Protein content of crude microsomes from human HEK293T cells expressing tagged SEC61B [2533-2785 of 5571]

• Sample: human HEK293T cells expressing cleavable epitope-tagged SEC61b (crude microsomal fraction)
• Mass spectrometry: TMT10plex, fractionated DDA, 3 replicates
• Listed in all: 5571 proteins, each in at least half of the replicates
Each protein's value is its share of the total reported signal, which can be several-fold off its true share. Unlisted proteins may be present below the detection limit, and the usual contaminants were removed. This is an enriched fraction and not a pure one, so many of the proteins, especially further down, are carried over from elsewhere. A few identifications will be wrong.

Translation initiation factor eIF2B subunit gamma (EIF2B3) [Q9NR50]: 37 ppm; Desmocollin-2 (DSC2) [Q02487]: 37 ppm; Hepatocyte growth factor receptor (MET) [P08581]: 37 ppm; Copper-transporting ATPase 2 (ATP7B) [P35670]: 37 ppm; Prolyl endopeptidase (PREP) [P48147]: 37 ppm; Sialate O-acetylesterase (SIAE) [Q9HAT2]: 37 ppm; Cadherin EGF LAG seven-pass G-type receptor 1 (CELSR1) [Q9NYQ6]: 37 ppm; Rho guanine nucleotide exchange factor 12 (ARHGEF12) [Q9NZN5]: 37 ppm; Serine/threonine-protein kinase/endoribonuclease IRE1 (ERN1) [O75460]: 37 ppm; V-type proton ATPase subunit D (ATP6V1D) [Q9Y5K8]: 37 ppm; Epsin-2 (EPN2) [O95208]: 36 ppm; Striatin-3 (STRN3) [Q13033]: 36 ppm; PR domain zinc finger protein 2 (PRDM2) [Q13029]: 36 ppm; Long-chain-fatty-acid--CoA ligase 4 (ACSL4) [O60488]: 36 ppm; Twinfilin-1 (TWF1) [Q12792]: 36 ppm; Nuclear pore complex protein Nup107 (NUP107) [P57740]: 36 ppm; Chromodomain-helicase-DNA-binding protein 6 (CHD6) [Q8TD26]: 36 ppm; Phosphoprotein associated with glycosphingolipid-enriched microdomains 1 (PAG1) [Q9NWQ8]: 36 ppm; Aladin (AAAS) [Q9NRG9]: 36 ppm; tRNA:m(4)X modification enzyme TRM13 homolog (TRMT13) [Q9NUP7]: 36 ppm; MMS19 nucleotide excision repair protein homolog (MMS19) [Q96T76]: 36 ppm; ATP-dependent zinc metalloprotease YME1L1 (YME1L1) [Q96TA2]: 36 ppm; WD repeat-containing protein 1 (WDR1) [O75083]: 36 ppm; PRA1 family protein 3 (ARL6IP5) [O75915]: 36 ppm; Dynactin subunit 5 (DCTN5) [Q9BTE1]: 36 ppm; Serine/threonine-protein kinase WNK1 (WNK1) [Q9H4A3]: 36 ppm.
Tumor protein D54 (TPD52L2) [O43399]: 36 ppm; Succinyl-CoA:3-ketoacid coenzyme A transferase 1, mitochondrial (OXCT1) [P55809]: 36 ppm; MICOS complex subunit MIC13 (MICOS13) [Q5XKP0]: 36 ppm; Homeobox protein SIX5 (SIX5) [Q8N196]: 36 ppm; Ras-related protein Rab-4B (RAB4B) [P61018]: 36 ppm; Alpha-globin transcription factor CP2 (TFCP2) [Q12800]: 36 ppm; Bromodomain-containing protein 2 (BRD2) [P25440]: 36 ppm; Replication termination factor 2 (RTF2) [Q9BY42]: 36 ppm; Conserved oligomeric Golgi complex subunit 3 (COG3) [Q96JB2]: 36 ppm; Structural maintenance of chromosomes flexible hinge domain-containing protein 1 (SMCHD1) [A6NHR9]: 36 ppm; Programmed cell death protein 6 (PDCD6) [O75340]: 36 ppm; OTU domain-containing protein 4 (OTUD4) [Q01804]: 36 ppm; DNA-directed RNA polymerase II subunit RPB3 (POLR2C) [P19387]: 36 ppm; Menin (MEN1) [O00255]: 36 ppm; tRNA methyltransferase 10 homolog C (TRMT10C) [Q7L0Y3]: 36 ppm; Phosphatidylinositol 4-phosphate 5-kinase type-1 alpha (PIP5K1A) [Q99755]: 36 ppm; Splicing factor Cactin (CACTIN) [Q8WUQ7]: 36 ppm; NF-kappa-B-activating protein (NKAP) [Q8N5F7]: 36 ppm; Serine/threonine-protein kinase 24 (STK24) [Q9Y6E0]: 36 ppm; Phosphatidylinositol transfer protein alpha isoform (PITPNA) [Q00169]: 36 ppm; OCIA domain-containing protein 1 (OCIAD1) [Q9NX40]: 36 ppm; Tyrosine-protein phosphatase non-receptor type 23 (PTPN23) [Q9H3S7]: 36 ppm; Ribonuclease H2 subunit B (RNASEH2B) [Q5TBB1]: 36 ppm; Torsin-1A (TOR1A) [O14656]: 36 ppm; Egl nine homolog 1 (EGLN1) [Q9GZT9]: 36 ppm; Transmembrane and ubiquitin-like domain-containing protein 1 (TMUB1) [Q9BVT8]: 36 ppm.
Protein-L-isoaspartate(D-aspartate) O-methyltransferase (PCMT1) [P22061]: 36 ppm; Rab3 GTPase-activating protein non-catalytic subunit (RAB3GAP2) [Q9H2M9]: 36 ppm; Dual specificity mitogen-activated protein kinase kinase 2 (MAP2K2) [P36507]: 36 ppm; Cyclin-dependent kinase 11A (CDK11A) [Q9UQ88]: 36 ppm; Bromodomain-containing protein 7 (BRD7) [Q9NPI1]: 35 ppm; Cyclin-G-associated kinase (GAK) [O14976]: 35 ppm; N-alpha-acetyltransferase 50 (NAA50) [Q9GZZ1]: 35 ppm; Metalloreductase STEAP3 (STEAP3) [Q658P3]: 35 ppm; Tubulin-specific chaperone A (TBCA) [O75347]: 35 ppm; Zinc finger protein 561 (ZNF561) [Q8N587]: 35 ppm; EH domain-containing protein 4 (EHD4) [Q9H223]: 35 ppm; Cytosolic acyl coenzyme A thioester hydrolase (ACOT7) [O00154]: 35 ppm; Ubiquilin-2 (UBQLN2) [Q9UHD9]: 35 ppm; Ribosome production factor 1 (RPF1) [Q9H9Y2]: 35 ppm; Spliceosome-associated protein CWC15 homolog (CWC15) [Q9P013]: 35 ppm; Oxysterol-binding protein-related protein 11 (OSBPL11) [Q9BXB4]: 35 ppm; Solute carrier family 12 member 4 (SLC12A4) [Q9UP95]: 35 ppm; Transmembrane protein 201 (TMEM201) [Q5SNT2]: 35 ppm; Slit homolog 2 protein (SLIT2) [O94813]: 35 ppm; TSC22 domain family protein 4 (TSC22D4) [Q9Y3Q8]: 35 ppm; Autophagy-related protein 2 homolog A (ATG2A) [Q2TAZ0]: 35 ppm; Protein PML (PML) [P29590]: 35 ppm; Cell division cycle 7-related protein kinase (CDC7) [O00311]: 35 ppm; Caskin-2 (CASKIN2) [Q8WXE0]: 35 ppm; Kinesin-like protein KIF23 (KIF23) [Q02241]: 35 ppm; GDNF-inducible zinc finger protein 1 (GZF1) [Q9H116]: 35 ppm.
Target of Myb1 membrane trafficking protein (TOM1) [O60784]: 35 ppm; 5'-3' exoribonuclease 1 (XRN1) [Q8IZH2]: 35 ppm; Protein tyrosine phosphatase type IVA 2 (PTP4A2) [Q12974]: 35 ppm; Kinesin-like protein KIF1C (KIF1C) [O43896]: 35 ppm; Pyruvate dehydrogenase protein X component, mitochondrial (PDHX) [O00330]: 35 ppm; E3 ubiquitin-protein ligase Hakai (CBLL1) [Q75N03]: 35 ppm; NADH dehydrogenase [ubiquinone] 1 alpha subcomplex subunit 9, mitochondrial (NDUFA9) [Q16795]: 35 ppm; Transcription factor BTF3 (BTF3) [P20290]: 35 ppm; Torsin-3A (TOR3A) [Q9H497]: 35 ppm; Protein TMED8 (TMED8) [Q6PL24]: 35 ppm; Rho guanine nucleotide exchange factor 2 (ARHGEF2) [Q92974]: 35 ppm; Pseudouridylate synthase 7 homolog (PUS7) [Q96PZ0]: 34 ppm; Glutathione S-transferase omega-1 (GSTO1) [P78417]: 34 ppm; Endonuclease domain-containing 1 protein (ENDOD1) [O94919]: 34 ppm; Translin (TSN) [Q15631]: 34 ppm; Deubiquitinating protein VCPIP1 (VCPIP1) [Q96JH7]: 34 ppm; Ras-related protein Rap-2c (RAP2C) [Q9Y3L5]: 34 ppm; Spindle and centriole-associated protein 1 (SPICE1) [Q8N0Z3]: 34 ppm; Nuclear respiratory factor 1 (NRF1) [Q16656]: 34 ppm; Small ribosomal subunit protein mS25 (MRPS25) [P82663]: 34 ppm; Protein ecdysoneless homolog (ECD) [O95905]: 34 ppm; Ras-related protein Rab-43 (RAB43) [Q86YS6]: 34 ppm; Splicing factor 3B subunit 6 (SF3B6) [Q9Y3B4]: 34 ppm; BAR/IMD domain-containing adapter protein 2 (BAIAP2) [Q9UQB8]: 34 ppm; Casein kinase II subunit beta (CSNK2B) [P67870]: 34 ppm; Splicing factor, suppressor of white-apricot homolog (SFSWAP) [Q12872]: 34 ppm.
Peptidyl-tRNA hydrolase 2, mitochondrial (PTRH2) [Q9Y3E5]: 34 ppm; Polymerase delta-interacting protein 2 (POLDIP2) [Q9Y2S7]: 34 ppm; Protein HIRA (HIRA) [P54198]: 34 ppm; Matrix-remodeling-associated protein 7 (MXRA7) [P84157]: 34 ppm; RNA polymerase II-associated factor 1 homolog (PAF1) [Q8N7H5]: 34 ppm; Receptor expression-enhancing protein 6 (REEP6) [Q96HR9]: 34 ppm; Transcription intermediary factor 1-alpha (TRIM24) [O15164]: 34 ppm; NADH dehydrogenase [ubiquinone] iron-sulfur protein 2, mitochondrial (NDUFS2) [O75306]: 34 ppm; Acyl-coenzyme A thioesterase 1 (ACOT1) [Q86TX2]: 34 ppm; Zinc finger protein 800 (ZNF800) [Q2TB10]: 34 ppm; Histone-lysine N-methyltransferase EHMT2 (EHMT2) [Q96KQ7]: 34 ppm; NEDD8-activating enzyme E1 catalytic subunit (UBA3) [Q8TBC4]: 34 ppm; Nuclear factor NF-kappa-B p100 subunit (NFKB2) [Q00653]: 34 ppm; F-box/SPRY domain-containing protein 1 (FBXO45) [P0C2W1]: 34 ppm; Succinate--CoA ligase [GDP-forming] subunit beta, mitochondrial (SUCLG2) [Q96I99]: 34 ppm; Peripheral plasma membrane protein CASK (CASK) [O14936]: 34 ppm; Peroxidasin homolog (PXDN) [Q92626]: 34 ppm; DNA-directed RNA polymerases I and III subunit RPAC1 (POLR1C) [O15160]: 34 ppm; Carnitine O-palmitoyltransferase 2, mitochondrial (CPT2) [P23786]: 34 ppm; Serine/threonine-protein kinase tousled-like 2 (TLK2) [Q86UE8]: 34 ppm; Targeting protein for Xklp2 (TPX2) [Q9ULW0]: 34 ppm; UbiA prenyltransferase domain-containing protein 1 (UBIAD1) [Q9Y5Z9]: 34 ppm; Sodium-dependent phosphate transporter 1 (SLC20A1) [Q8WUM9]: 34 ppm; U6 snRNA-associated Sm-like protein LSm7 (LSM7) [Q9UK45]: 34 ppm; 2',5'-phosphodiesterase 12 (PDE12) [Q6L8Q7]: 34 ppm; N-acylneuraminate cytidylyltransferase (CMAS) [Q8NFW8]: 34 ppm.
Fatty acyl-CoA reductase 2 (FAR2) [Q96K12]: 33 ppm; Sorbitol dehydrogenase (SORD) [Q00796]: 33 ppm; Serine/threonine-protein phosphatase 4 regulatory subunit 2 (PPP4R2) [Q9NY27]: 33 ppm; Splicing factor YJU2 (YJU2) [Q9BW85]: 33 ppm; Coiled-coil domain-containing protein 6 (CCDC6) [Q16204]: 33 ppm; Prolyl 3-hydroxylase 2 (P3H2) [Q8IVL5]: 33 ppm; Thioredoxin-like protein 4A (TXNL4A) [P83876]: 33 ppm; DnaJ homolog subfamily C member 17 (DNAJC17) [Q9NVM6]: 33 ppm; SR-related and CTD-associated factor 8 (SCAF8) [Q9UPN6]: 33 ppm; WD repeat-containing protein 5 (WDR5) [P61964]: 33 ppm; Protein SCAF11 (SCAF11) [Q99590]: 33 ppm; Cleavage and polyadenylation specificity factor subunit 6 (CPSF6) [Q16630]: 33 ppm; E3 ubiquitin-protein ligase TRIM33 (TRIM33) [Q9UPN9]: 33 ppm; Anoctamin-10 (ANO10) [Q9NW15]: 33 ppm; Galactokinase (GALK1) [P51570]: 33 ppm; Reduced folate transporter (SLC19A1) [P41440]: 33 ppm; Leucine-rich repeat-containing protein 40 (LRRC40) [Q9H9A6]: 33 ppm; Putative RNA polymerase II subunit B1 CTD phosphatase RPAP2 (RPAP2) [Q8IXW5]: 33 ppm; Signal peptidase complex subunit 3 (SPCS3) [P61009]: 33 ppm; Protein MAK16 homolog (MAK16) [Q9BXY0]: 33 ppm; Ras-related protein Rab-21 (RAB21) [Q9UL25]: 33 ppm; Mediator of RNA polymerase II transcription subunit 17 (MED17) [Q9NVC6]: 33 ppm; Small ribosomal subunit protein bS6m (MRPS6) [P82932]: 33 ppm; COP9 signalosome complex subunit 6 (COPS6) [Q7L5N1]: 33 ppm; Adapter molecule crk (CRK) [P46108]: 33 ppm; Mitochondrial import inner membrane translocase subunit Tim17-B (TIMM17B) [O60830]: 33 ppm.
Phosphatidylinositol 5-phosphate 4-kinase type-2 alpha (PIP4K2A) [P48426]: 33 ppm; THO complex subunit 3 (THOC3) [Q96J01]: 33 ppm; BTB/POZ domain-containing protein KCTD12 (KCTD12) [Q96CX2]: 33 ppm; Sodium/hydrogen exchanger 7 (SLC9A7) [Q96T83]: 33 ppm; 3-ketodihydrosphingosine reductase (KDSR) [Q06136]: 33 ppm; AP-3 complex subunit sigma-1 (AP3S1) [Q92572]: 33 ppm; Protein timeless homolog (TIMELESS) [Q9UNS1]: 33 ppm; Acyl-protein thioesterase 1 (LYPLA1) [O75608]: 32 ppm; Misshapen-like kinase 1 (MINK1) [Q8N4C8]: 32 ppm; TRAF-type zinc finger domain-containing protein 1 (TRAFD1) [O14545]: 32 ppm; Kinesin-like protein KIF3C (KIF3C) [O14782]: 32 ppm; IST1 homolog (IST1) [P53990]: 32 ppm; Vacuolar protein sorting-associated protein 11 homolog (VPS11) [Q9H270]: 32 ppm; Coatomer subunit zeta-1 (COPZ1) [P61923]: 32 ppm; Transmembrane protein 192 (TMEM192) [Q8IY95]: 32 ppm; FERM, ARHGEF and pleckstrin domain-containing protein 1 (FARP1) [Q9Y4F1]: 32 ppm; N-alpha-acetyltransferase 25, NatB auxiliary subunit (NAA25) [Q14CX7]: 32 ppm; Adenylate kinase 4, mitochondrial (AK4) [P27144]: 32 ppm; Scaffold protein ILK (ILK) [Q13418]: 32 ppm; Ras suppressor protein 1 (RSU1) [Q15404]: 32 ppm; Ras-related protein R-Ras2 (RRAS2) [P62070]: 32 ppm; EF-hand domain-containing protein D1 (EFHD1) [Q9BUP0]: 32 ppm; Breakpoint cluster region protein (BCR) [P11274]: 32 ppm; NADH dehydrogenase [ubiquinone] flavoprotein 2, mitochondrial (NDUFV2) [P19404]: 32 ppm; KN motif and ankyrin repeat domain-containing protein 2 (KANK2) [Q63ZY3]: 32 ppm; CLIP-associating protein 2 (CLASP2) [O75122]: 32 ppm.
DNA-directed RNA polymerase III subunit RPC3 (POLR3C) [Q9BUI4]: 32 ppm; Guided entry of tail-anchored proteins factor CAMLG (CAMLG) [P49069]: 32 ppm; Nucleoporin NUP35 (NUP35) [Q8NFH5]: 32 ppm; Low-density lipoprotein receptor-related protein 1B (LRP1B) [Q9NZR2]: 32 ppm; Protein DDI1 homolog 2 (DDI2) [Q5TDH0]: 32 ppm; Regulator of nonsense transcripts 2 (UPF2) [Q9HAU5]: 32 ppm; Serine/threonine-protein kinase MARK2 (MARK2) [Q7KZI7]: 32 ppm; Nuclear factor related to kappa-B-binding protein (NFRKB) [Q6P4R8]: 32 ppm; Membralin (TMEM259) [Q4ZIN3]: 32 ppm; Membrane-bound transcription factor site-1 protease (MBTPS1) [Q14703]: 32 ppm; Anillin (ANLN) [Q9NQW6]: 32 ppm; Wings apart-like protein homolog (WAPL) [Q7Z5K2]: 32 ppm; Reticulon-2 (RTN2) [O75298]: 32 ppm; Synapse-associated protein 1 (SYAP1) [Q96A49]: 32 ppm; Coiled-coil domain-containing protein 137 (CCDC137) [Q6PK04]: 32 ppm; Cyclin-K (CCNK) [O75909]: 32 ppm; F-box only protein 9 (FBXO9) [Q9UK97]: 32 ppm; Kinesin light chain 4 (KLC4) [Q9NSK0]: 32 ppm; SWI/SNF-related matrix-associated actin-dependent regulator of chromatin subfamily D member 1 (SMARCD1) [Q96GM5]: 32 ppm; DnaJ homolog subfamily C member 21 (DNAJC21) [Q5F1R6]: 32 ppm; Structural maintenance of chromosomes protein 5 (SMC5) [Q8IY18]: 32 ppm; NADH dehydrogenase [ubiquinone] flavoprotein 1, mitochondrial (NDUFV1) [P49821]: 32 ppm; Neural cell adhesion molecule 1 (NCAM1) [P13591]: 32 ppm; Serine/threonine-protein kinase haspin (HASPIN) [Q8TF76]: 32 ppm; Protein NPAT (NPAT) [Q14207]: 32 ppm; Large ribosomal subunit protein mL39 (MRPL39) [Q9NYK5]: 32 ppm.
Target of EGR1 protein 1 (TOE1) [Q96GM8]: 32 ppm; Actin-histidine N-methyltransferase (SETD3) [Q86TU7]: 31 ppm; Nuclear pore glycoprotein p62 (NUP62) [P37198]: 31 ppm; Focadhesin (FOCAD) [Q5VW36]: 31 ppm; Glutathione reductase, mitochondrial (GSR) [P00390]: 31 ppm; Mitochondrial carrier homolog 2 (MTCH2) [Q9Y6C9]: 31 ppm; Centriolar coiled-coil protein of 110 kDa (CCP110) [O43303]: 31 ppm; tRNA (uracil-5-)-methyltransferase homolog A (TRMT2A) [Q8IZ69]: 31 ppm; Integrator complex assembly factor BRAT1 (BRAT1) [Q6PJG6]: 31 ppm; HEAT repeat-containing protein 5A (HEATR5A) [Q86XA9]: 31 ppm; SWI/SNF-related matrix-associated actin-dependent regulator of chromatin subfamily A member 2 (SMARCA2) [P51531]: 31 ppm; Small ribosomal subunit protein bS21m (MRPS21) [P82921]: 31 ppm; Melanoma-associated antigen D4 (MAGED4) [Q96JG8]: 31 ppm; ADP-ribosylhydrolase ARH3 (ADPRS) [Q9NX46]: 31 ppm; U4/U6 small nuclear ribonucleoprotein Prp4 (PRPF4) [O43172]: 31 ppm; Kinesin-like protein KIFC1 (KIFC1) [Q9BW19]: 31 ppm; Brefeldin A-inhibited guanine nucleotide-exchange protein 2 (ARFGEF2) [Q9Y6D5]: 31 ppm; Activating signal cointegrator 1 complex subunit 1 (ASCC1) [Q8N9N2]: 31 ppm; Nuclear pore complex protein Nup153 (NUP153) [P49790]: 31 ppm; RNA polymerase-associated protein CTR9 homolog (CTR9) [Q6PD62]: 31 ppm; E3 ubiquitin-protein ligase makorin-2 (MKRN2) [Q9H000]: 31 ppm; DDB1- and CUL4-associated factor 7 (DCAF7) [P61962]: 31 ppm; Synergin gamma (SYNRG) [Q9UMZ2]: 31 ppm; Thioredoxin reductase 1, cytoplasmic (TXNRD1) [Q16881]: 31 ppm; Muscleblind-like protein 1 (MBNL1) [Q9NR56]: 31 ppm; Guanine nucleotide exchange factor C9orf72 (C9orf72) [Q96LT7]: 31 ppm.
Large ribosomal subunit protein bL19m (MRPL19) [P49406]: 31 ppm; Kinetochore-associated protein NSL1 homolog (NSL1) [Q96IY1]: 31 ppm; Methylmalonate-semialdehyde/malonate-semialdehyde dehydrogenase [acylating], mitochondrial (ALDH6A1) [Q02252]: 31 ppm; Metal transporter CNNM4 (CNNM4) [Q6P4Q7]: 31 ppm; Angiomotin-like protein 1 (AMOTL1) [Q8IY63]: 31 ppm; BTB/POZ domain-containing protein KCTD15 (KCTD15) [Q96SI1]: 31 ppm; Calponin-3 (CNN3) [Q15417]: 31 ppm; Formin-like protein 2 (FMNL2) [Q96PY5]: 31 ppm; Tuberin (TSC2) [P49815]: 30 ppm; Protein MIS12 homolog (MIS12) [Q9H081]: 30 ppm; Electrogenic aspartate/glutamate antiporter SLC25A12, mitochondrial (SLC25A12) [O75746]: 30 ppm; CCR4-NOT transcription complex subunit 3 (CNOT3) [O75175]: 30 ppm; DnaJ homolog subfamily B member 5 (DNAJB5) [O75953]: 30 ppm; Palmitoyltransferase ZDHHC17 (ZDHHC17) [Q8IUH5]: 30 ppm; Ubiquitin-protein ligase E3C (UBE3C) [Q15386]: 30 ppm; Retinoblastoma-binding protein 5 (RBBP5) [Q15291]: 30 ppm; Solute carrier family 2, facilitated glucose transporter member 1 (SLC2A1) [P11166]: 30 ppm; Integrator complex subunit 13 (INTS13) [Q9NVM9]: 30 ppm; Anaphase-promoting complex subunit 2 (ANAPC2) [Q9UJX6]: 30 ppm.